**Sulfate adenylyltransferase subunit 1 (cysN) in Escherichia coli**

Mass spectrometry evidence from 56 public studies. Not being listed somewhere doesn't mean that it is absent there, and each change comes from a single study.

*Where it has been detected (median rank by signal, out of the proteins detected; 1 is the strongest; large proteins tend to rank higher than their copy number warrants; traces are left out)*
- cultured cells | rank 520 of 1700 (45 studies, middle half 320 to 940)
- adhered cells | rank 590 of 1000 (1 study)
- cultured cells (Escherichia coli with Piromyces finnis) | rank 960 of 1600 (1 study)
- biofilm | rank 1600 of 2400 (1 study)

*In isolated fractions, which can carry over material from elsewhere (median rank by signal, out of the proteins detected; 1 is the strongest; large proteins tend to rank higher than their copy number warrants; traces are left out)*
- culture medium (Escherichia phage lambda with Escherichia coli) | rank 180 of 1500 (1 study)
- cultured cells, soluble high molecular weight fraction | rank 230 of 1800 (1 study)
- cultured cells, protein aggregates | rank 280 of 2400 (1 study)
- cultured cells, soluble fraction | rank 280 of 2100 (1 study)

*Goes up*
- periplasmic hGH production (DsbA signal peptide) vs empty vector [Escherichia coli W3110 Δrha cells carrying a rhamnose-inducible expression vector, grown in LB]: 2.4× (n=3)
- periplasmic hGH production (OmpA signal peptide) vs empty vector [Escherichia coli W3110 Δrha cells carrying a rhamnose-inducible expression vector, grown in LB]: 2.2× (n=3)
- aerobic vs anaerobic growth, wild type [Escherichia coli K-12 MG1655 cells grown in MOPS glucose minimal medium]: 1.6× (n=3)
- early stationary phase vs exponential phase [Escherichia coli K-12 DH5α cells grown in M9LB medium]: 2.3× (n=3)
- early stationary phase vs exponential phase [OOPS interphase (protein-RNA adducts) from UV-cross-linked Escherichia coli K-12 DH5α cells grown in M9LB medium]: 1.9× (n=3)
- 5x rnpA49 amplification vs rnpA49 parent, both at 30 C [Escherichia coli K-12 MG1655 cultures]: 2.2× (n=2)
- 5x rnpA49 amplification vs rnpA49 parent, both at 40 C [Escherichia coli K-12 MG1655 cultures]: 2.4× (n=2)
- mnmA deletion vs wild type [Escherichia coli BW25113 cells grown anaerobically in LB with nitrate]: 2.8× (n=3)
- 0.45 mM glyphosate from start (chronic) vs vehicle control [Escherichia coli K-12 MG1655 cultures in minimal medium]: 3× (n=3)
- 0.95 mM glyphosate from start (chronic) vs vehicle control [Escherichia coli K-12 MG1655 cultures in minimal medium]: 2.5× (n=3)
- 0.95 mM glyphosate added at 4 h (acute) vs vehicle control [Escherichia coli K-12 MG1655 cultures in minimal medium]: 2.3× (n=3)
- 0.05 mM IPTG vs no IPTG, phaB plasmid [engineered E. coli strain MX203 cultures]: 3× (n=3)
- EPEC-1 TirAA infection (2 h) vs uninfected [human SNU-C5 colorectal cancer cells]: 13× (n=2)

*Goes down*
- fur ryhB double deletion vs wild type, anaerobic growth [uropathogenic Escherichia coli CFT073 cells grown in MOPS glucose minimal medium]: 1.6× (n=3)
- exponential phase vs lag phase [Escherichia coli K-12 DH5α cells grown in M9LB medium]: 2.5× (n=3)
- exponential phase vs lag phase [OOPS interphase (protein-RNA adducts) from UV-cross-linked Escherichia coli K-12 DH5α cells grown in M9LB medium]: 1.7× (n=3)
- nitroxoline-resistant mutant M7 vs wild type [Escherichia coli ATCC 25922 grown to early stationary phase in Mueller-Hinton broth]: 1.6× (n=4)
- recA deletion vs wild type, both treated with ciprofloxacin [Escherichia coli ATCC 25922 cultures in LB medium]: 1.9× (n=6)
- recA deletion vs wild type, both treated with ciprofloxacin [Escherichia coli clinical isolate FI14 cultures in LB medium]: 2.8× (n=6)
- glucose plus casamino acids vs glucose only, wild type [Escherichia coli BW25113 cells grown in M9 minimal medium]: 2.1× (n=3)
- glucose plus casamino acids vs glucose only, argR deletion [Escherichia coli BW25113 cells grown in M9 minimal medium]: 9.1× (n=3)
- strain LY177 vs strain BW25113, both in glucose [Escherichia coli cells grown in M9 minimal medium]: 2.6× (n=3)
- Resc4 expression vs natural metC expression [soluble fraction of E. coli delta metC cells grown in minimal medium to stationary phase]: 1.7× (n=3)

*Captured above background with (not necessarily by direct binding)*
- DruE-3xFLAG pull-down vs untagged DruE control, both uninfected [anti-FLAG pull-downs from Escherichia coli ATCC 8739 ΔdruEH complemented with plasmid-encoded DruE]: 2.2× (n=3)
- Resc4 pull-down vs column without bait [soluble lysate of Escherichia coli on Ni-NTA columns]: 3.6× (n=2)